pbpG (D-alanyl-D-alanine endopeptidase), Escherichia coli

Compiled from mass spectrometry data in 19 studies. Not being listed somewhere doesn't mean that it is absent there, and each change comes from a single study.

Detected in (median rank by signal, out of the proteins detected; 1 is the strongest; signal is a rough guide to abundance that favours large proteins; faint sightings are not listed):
- cultured cells (Escherichia coli with Escherichia virus T7)  no. 890 of 2700 (1 study)
- cultured cells  no. 1200 of 2200 (14 studies, middle half 1000 to 1300)

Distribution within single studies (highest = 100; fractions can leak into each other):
- fractions of cultured cells: membrane vesicles, gradient fraction 2 100, membrane vesicles, gradient fraction 10 66, membrane vesicles 60, membrane vesicles, gradient fraction 11 60, down to membrane vesicles, gradient fraction 4 44

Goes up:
- Escherichia coli K-12 cells growing in LB; 90 min outgrowth vs stationary phase (0 min): quantified only in 90 min (n=2)
- Escherichia coli K-12 MG1655 cells grown in Gutnick minimal medium and nitrogen-starved for 24 h; sdsR deletion vs wild type: 1.4× (n=3)
- Escherichia coli K-12 MG1655 cells grown in Gutnick minimal medium and nitrogen-starved for 24 h; hfq deletion vs wild type: 1.4× (n=3)

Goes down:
- Escherichia coli BW25113 cultures carrying the pMW118 vector; ssrA deletion vs wild type, both with pMW118 vector: 1.6× (n=3)
- Escherichia coli clinical strain B36 cells; human serum vs RPMI medium, 2 h: 3.4× (n=6)
- Escherichia coli K-12 cultures grown in LB; carbon starvation (4 h in M9 salts without carbon) vs exponential growth in LB: 17× (n=2)
- Escherichia coli K-12 DH5α cells grown in M9LB medium; exponential phase vs lag phase: 1.4× (n=3)